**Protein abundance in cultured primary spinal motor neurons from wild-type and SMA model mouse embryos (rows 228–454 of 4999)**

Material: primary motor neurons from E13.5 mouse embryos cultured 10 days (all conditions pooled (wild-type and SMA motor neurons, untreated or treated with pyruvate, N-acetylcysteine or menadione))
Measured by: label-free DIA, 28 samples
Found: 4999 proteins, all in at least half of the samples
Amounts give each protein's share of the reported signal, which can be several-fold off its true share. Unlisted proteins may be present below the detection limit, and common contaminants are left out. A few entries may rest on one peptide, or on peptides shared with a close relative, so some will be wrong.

| rank | symbol | amount (%) | found in |
| --- | --- | --- | --- |
| 228 | Rpl4 | 0.068 | 28/28 |
| 229 | Dynll1 | 0.068 | 28/28 |
| 230 | Prdx3 | 0.068 | 28/28 |
| 231 | Pfn2 | 0.068 | 28/28 |
| 232 | Fus | 0.068 | 28/28 |
| 233 | Cycs | 0.067 | 28/28 |
| 234 | Rpl13a | 0.067 | 28/28 |
| 235 | Rtn4 | 0.066 | 28/28 |
| 236 | Hk1 | 0.066 | 28/28 |
| 237 | Rpl23a | 0.066 | 28/28 |
| 238 | Ppp2ca | 0.066 | 28/28 |
| 239 | Psma3 | 0.065 | 28/28 |
| 240 | Vat1 | 0.064 | 28/28 |
| 241 | Hmgcs1 | 0.064 | 28/28 |
| 242 | Camk2d | 0.064 | 28/28 |
| 243 | Calb2 | 0.063 | 28/28 |
| 244 | Rpl38 | 0.063 | 28/28 |
| 245 | Rps9 | 0.063 | 28/28 |
| 246 | Sncb | 0.063 | 28/28 |
| 247 | Dclk1 | 0.063 | 28/28 |
| 248 | Rplp1 | 0.063 | 28/28 |
| 249 | Rac1 | 0.062 | 28/28 |
| 250 | Dnm1 | 0.061 | 28/28 |
| 251 | Sdhb | 0.061 | 28/28 |
| 252 | Fkbp1a | 0.061 | 28/28 |
| 253 | Hnrnpl | 0.061 | 28/28 |
| 254 | Uqcrfs1 | 0.061 | 28/28 |
| 255 | Atp5mf | 0.061 | 28/28 |
| 256 | Syngr3 | 0.061 | 27/28 |
| 257 | Myl6 | 0.06 | 28/28 |
| 258 | Sdha | 0.06 | 28/28 |
| 259 | Rps13 | 0.06 | 28/28 |
| 260 | Atp5f1e | 0.06 | 28/28 |
| 261 | Hspa1a | 0.06 | 28/28 |
| 262 | Atp5mg | 0.06 | 28/28 |
| 263 | Vapb | 0.06 | 28/28 |
| 264 | Eno2 | 0.059 | 28/28 |
| 265 | Rpl10 | 0.059 | 28/28 |
| 266 | Hmgb1 | 0.059 | 28/28 |
| 267 | Srsf3 | 0.059 | 28/28 |
| 268 | Phb2 | 0.059 | 28/28 |
| 269 | Amph | 0.058 | 28/28 |
| 270 | Ddx17 | 0.058 | 28/28 |
| 271 | Ephx1 | 0.058 | 28/28 |
| 272 | Cct4 | 0.058 | 28/28 |
| 273 | Cyc1 | 0.058 | 28/28 |
| 274 | Eef1b | 0.058 | 28/28 |
| 275 | Rpl26 | 0.057 | 28/28 |
| 276 | Rtn3 | 0.057 | 28/28 |
| 277 | Cand1 | 0.057 | 28/28 |
| 278 | Cmpk1 | 0.057 | 28/28 |
| 279 | Gnai2 | 0.056 | 28/28 |
| 280 | Cotl1 | 0.056 | 28/28 |
| 281 | Cox5b | 0.056 | 28/28 |
| 282 | Pafah1b1 | 0.056 | 28/28 |
| 283 | Cct2 | 0.056 | 28/28 |
| 284 | Rpn1 | 0.055 | 28/28 |
| 285 | Cox6c | 0.055 | 28/28 |
| 286 | Scg2 | 0.055 | 28/28 |
| 287 | Anxa2 | 0.055 | 28/28 |
| 288 | Rab6b | 0.055 | 28/28 |
| 289 | Actn1 | 0.055 | 28/28 |
| 290 | Vps35 | 0.055 | 28/28 |
| 291 | Syp | 0.054 | 28/28 |
| 292 | Rps23 | 0.054 | 28/28 |
| 293 | Got1 | 0.054 | 28/28 |
| 294 | Actr2 | 0.054 | 28/28 |
| 295 | Rpl30 | 0.054 | 28/28 |
| 296 | Pdia6 | 0.053 | 28/28 |
| 297 | Apoe | 0.053 | 28/28 |
| 298 | Kif5c | 0.053 | 28/28 |
| 299 | Fmnl2 | 0.053 | 28/28 |
| 300 | Cdc42 | 0.053 | 28/28 |
| 301 | Gstm1 | 0.053 | 28/28 |
| 302 | Hnrnph1 | 0.052 | 28/28 |
| 303 | Sfpq | 0.052 | 28/28 |
| 304 | Rps8 | 0.052 | 28/28 |
| 305 | Blmh | 0.052 | 28/28 |
| 306 | P4hb | 0.052 | 28/28 |
| 307 | Fau | 0.051 | 28/28 |
| 308 | Ctsb | 0.051 | 28/28 |
| 309 | Rab5c | 0.051 | 28/28 |
| 310 | Pdhb | 0.05 | 28/28 |
| 311 | Phb1 | 0.05 | 28/28 |
| 312 | Srsf1 | 0.05 | 28/28 |
| 313 | Gpc4 | 0.05 | 28/28 |
| 314 | Cct7 | 0.05 | 28/28 |
| 315 | Rpl15 | 0.05 | 28/28 |
| 316 | Syt1 | 0.049 | 28/28 |
| 317 | Tagln | 0.049 | 28/28 |
| 318 | Cct5 | 0.049 | 28/28 |
| 319 | Set | 0.049 | 28/28 |
| 320 | Usp5 | 0.049 | 28/28 |
| 321 | Cnn3 | 0.048 | 28/28 |
| 322 | Ak1 | 0.048 | 28/28 |
| 323 | Rab2a | 0.048 | 28/28 |
| 324 | Uqcrc2 | 0.048 | 28/28 |
| 325 | Myl12b | 0.048 | 28/28 |
| 326 | Ndufab1 | 0.048 | 28/28 |
| 327 | Ddx39b | 0.048 | 28/28 |
| 328 | Tanc1 | 0.047 | 20/28 |
| 329 | Npm1 | 0.047 | 28/28 |
| 330 | Psmb6 | 0.047 | 28/28 |
| 331 | Qdpr | 0.047 | 28/28 |
| 332 | Acot1 | 0.047 | 28/28 |
| 333 | Fdps | 0.047 | 28/28 |
| 334 | Rpl11 | 0.047 | 28/28 |
| 335 | Rps15a | 0.047 | 28/28 |
| 336 | Elavl4 | 0.047 | 28/28 |
| 337 | Pakap | 0.046 | 28/28 |
| 338 | Ap2a1 | 0.046 | 28/28 |
| 339 | Oat | 0.046 | 28/28 |
| 340 | Lrrc59 | 0.046 | 28/28 |
| 341 | Aldh1l2 | 0.046 | 28/28 |
| 342 | Lamp1 | 0.046 | 28/28 |
| 343 | Atp6v0a1 | 0.046 | 28/28 |
| 344 | H1-0 | 0.046 | 28/28 |
| 345 | Gsta4 | 0.046 | 28/28 |
| 346 | Sgta | 0.046 | 28/28 |
| 347 | Snca | 0.046 | 28/28 |
| 348 | Sptan1 | 0.046 | 28/28 |
| 349 | Fkbp2 | 0.046 | 28/28 |
| 350 | Dctn2 | 0.046 | 28/28 |
| 351 | Psme1 | 0.046 | 28/28 |
| 352 | Hnrnpm | 0.045 | 28/28 |
| 353 | Ntm | 0.045 | 28/28 |
| 354 | Ganab | 0.045 | 28/28 |
| 355 | Arpc4 | 0.045 | 28/28 |
| 356 | Ap2m1 | 0.045 | 28/28 |
| 357 | Vapa | 0.045 | 28/28 |
| 358 | Syn1 | 0.045 | 28/28 |
| 359 | Snap91 | 0.045 | 28/28 |
| 360 | C1qbp | 0.045 | 28/28 |
| 361 | Capza2 | 0.045 | 28/28 |
| 362 | Ak3 | 0.045 | 28/28 |
| 363 | Uqcrb | 0.045 | 28/28 |
| 364 | Erp29 | 0.044 | 28/28 |
| 365 | Phgdh | 0.044 | 28/28 |
| 366 | Matr3 | 0.044 | 28/28 |
| 367 | Acly | 0.044 | 28/28 |
| 368 | Hnrnpab | 0.044 | 28/28 |
| 369 | Rab3d | 0.044 | 28/28 |
| 370 | Pcbp1 | 0.044 | 28/28 |
| 371 | Rpl31 | 0.044 | 28/28 |
| 372 | Slc3a2 | 0.044 | 28/28 |
| 373 | Psat1 | 0.044 | 28/28 |
| 374 | Cltb | 0.044 | 28/28 |
| 375 | Vsnl1 | 0.043 | 28/28 |
| 376 | Rps11 | 0.043 | 28/28 |
| 377 | Fkbp4 | 0.043 | 28/28 |
| 378 | Arpc1a | 0.043 | 28/28 |
| 379 | Taldo1 | 0.043 | 28/28 |
| 380 | Fubp1 | 0.043 | 28/28 |
| 381 | Rpl12 | 0.043 | 28/28 |
| 382 | Marcksl1 | 0.043 | 28/28 |
| 383 | Psmb5 | 0.043 | 28/28 |
| 384 | Ddx39a | 0.043 | 28/28 |
| 385 | Rps28 | 0.043 | 28/28 |
| 386 | Acaca | 0.043 | 28/28 |
| 387 | Scrn1 | 0.043 | 28/28 |
| 388 | Etfa | 0.043 | 28/28 |
| 389 | Sucla2 | 0.043 | 28/28 |
| 390 | Psma1 | 0.043 | 28/28 |
| 391 | Stx1b | 0.043 | 28/28 |
| 392 | Mcm2 | 0.042 | 26/28 |
| 393 | Eif4a2 | 0.042 | 28/28 |
| 394 | Cxadr | 0.042 | 28/28 |
| 395 | Dld | 0.042 | 28/28 |
| 396 | Srcin1 | 0.042 | 28/28 |
| 397 | Sptbn1 | 0.042 | 28/28 |
| 398 | Timmdc1 | 0.042 | 27/28 |
| 399 | Sorbs2 | 0.042 | 28/28 |
| 400 | Naca | 0.042 | 28/28 |
| 401 | Esd | 0.041 | 28/28 |
| 402 | Ddost | 0.041 | 28/28 |
| 403 | Pgd | 0.041 | 28/28 |
| 404 | Khsrp | 0.041 | 28/28 |
| 405 | Pdha1 | 0.041 | 28/28 |
| 406 | Cd81 | 0.041 | 28/28 |
| 407 | Eif5a | 0.041 | 28/28 |
| 408 | Rpl24 | 0.041 | 28/28 |
| 409 | Fasn | 0.041 | 28/28 |
| 410 | Lasp1 | 0.041 | 28/28 |
| 411 | Nefl | 0.041 | 28/28 |
| 412 | Nptn | 0.041 | 28/28 |
| 413 | Atp5if1 | 0.041 | 28/28 |
| 414 | Actr3 | 0.041 | 28/28 |
| 415 | Anxa5 | 0.041 | 28/28 |
| 416 | Npepps | 0.041 | 28/28 |
| 417 | Immt | 0.041 | 28/28 |
| 418 | Pea15 | 0.041 | 28/28 |
| 419 | Dhx9 | 0.041 | 28/28 |
| 420 | Tpt1 | 0.04 | 28/28 |
| 421 | Actn4 | 0.04 | 28/28 |
| 422 | Rps21 | 0.04 | 28/28 |
| 423 | Khdrbs1 | 0.04 | 28/28 |
| 424 | Rpl17 | 0.04 | 28/28 |
| 425 | Rpl8 | 0.04 | 28/28 |
| 426 | Rpl19 | 0.04 | 28/28 |
| 427 | Fh | 0.04 | 28/28 |
| 428 | Lgals1 | 0.04 | 28/28 |
| 429 | Rpl13 | 0.04 | 28/28 |
| 430 | Rpl3 | 0.04 | 28/28 |
| 431 | Aldh5a1 | 0.04 | 28/28 |
| 432 | Map1lc3a | 0.039 | 28/28 |
| 433 | Cd200 | 0.039 | 28/28 |
| 434 | Cntn1 | 0.039 | 28/28 |
| 435 | Glo1 | 0.039 | 28/28 |
| 436 | Map4 | 0.039 | 28/28 |
| 437 | Rala | 0.039 | 28/28 |
| 438 | Idh3a | 0.039 | 28/28 |
| 439 | Atp5f1d | 0.039 | 28/28 |
| 440 | Pa2g4 | 0.039 | 28/28 |
| 441 | Elavl1 | 0.039 | 28/28 |
| 442 | Ccar1 | 0.039 | 28/28 |
| 443 | Epb41l1 | 0.039 | 28/28 |
| 444 | Slc25a20 | 0.039 | 28/28 |
| 445 | Tbl1xr1 | 0.038 | 28/28 |
| 446 | Rpl23 | 0.038 | 28/28 |
| 447 | Ly6h | 0.038 | 28/28 |
| 448 | Vat1l | 0.038 | 28/28 |
| 449 | Hp1bp3 | 0.038 | 28/28 |
| 450 | Rab3a | 0.038 | 28/28 |
| 451 | Psmc3 | 0.038 | 28/28 |
| 452 | Hpca | 0.038 | 28/28 |
| 453 | Rbmx | 0.038 | 28/28 |
| 454 | Snrpg | 0.038 | 28/28 |